**Free fatty acids and bile acids in fasting serum of gallstone patients with the Liver Qi Stagnation pattern**

Fasting serum was collected from adults with gallstones whom traditional Chinese medicine practitioners had classed as having the 'Liver Qi Stagnation' syndrome pattern. Free fatty acids and bile acids were quantified by targeted reversed-phase liquid chromatography–tandem mass spectrometry. Gallstones usually form from cholesterol that is supersaturated in bile, so bile acid metabolism is central to the disease.

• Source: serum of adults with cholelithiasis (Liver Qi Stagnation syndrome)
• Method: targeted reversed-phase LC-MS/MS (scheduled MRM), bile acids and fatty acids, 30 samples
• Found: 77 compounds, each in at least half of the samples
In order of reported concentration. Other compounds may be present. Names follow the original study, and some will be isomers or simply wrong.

• Oleic acid
• FA 16:0
• FA 18:1
• Linoleic acid
• FA 18:0
• FA 18:2
• Alpha-linolenic acid
• Gamma-linolenic acid
• Arachidonic acid
• Docosahexaenoic acid
• FA 15:0
• FA 17:0
• FA 14:0
• FA 22:3
• FA 20:2
• Glycochenodeoxycholic acid
• Adrenic acid
• FA 19:1
• FA 20:0
• Eicosapentaenoic acid
• FA 20:1
• FA 14:1
• FA 12:0
• Glycodeoxycholic acid 3-sulfate
• Glycochenodeoxycholic acid 3-sulfate
• FA 18:0;O
• Glycocholic acid
• FA 19:0
• Glycodeoxycholic acid
• Taurochenodeoxycholic acid
• Nervonic acid
• Chenodeoxycholic acid
• Isodeoxycholic acid
• FA 18:0;DC
• Taurolithocholic acid 3-sulfate
• FA 22:5
• FA 23:0
• Erucic acid
• FA 12:1
• Cholic acid
• FA 10:0
• FA 24:0
• Glycoursodeoxycholic acid
• Glycohyodeoxycholic acid
• FA 22:0
• Mead acid
• Taurocholic acid
• Norursodeoxycholic acid
• Phytanic acid
• Taurodeoxycholic acid
• FA 10:0;O
• Taurodeoxycholic acid 3-sulfate
• beta-Ursodeoxycholic acid
• Hyocholic acid
• Murideoxycholic acid
• FA 12:0;O2
• FA 16:0;DC
• Isochenodeoxycholic acid
• omega-Muricholic acid
• 3-Epideoxycholic acid
• Norcholic acid
• Docosapentaenoic acid
• Ursocholic acid
• Lithocholic acid 3-sulfate
• Lithocholic acid
• Deoxycholic acid 3-sulfate
• beta-Cholic acid
• Tauroursodeoxycholic acid
• 3-Oxolithocholic acid
• Glycocholic acid 3-sulfate
• 3-Oxochenodeoxycholic acid
• 12-Oxolithocholic acid
• Isolithocholic acid
• Tauro-beta-muricholic acid
• Allolithocholic acid
• Tauro-alpha-muricholic acid
• Taurolithocholic acid

The common long-chain fatty acids oleic, palmitic, linoleic and stearic acid lead the list. Glycochenodeoxycholic acid is the most abundant bile acid.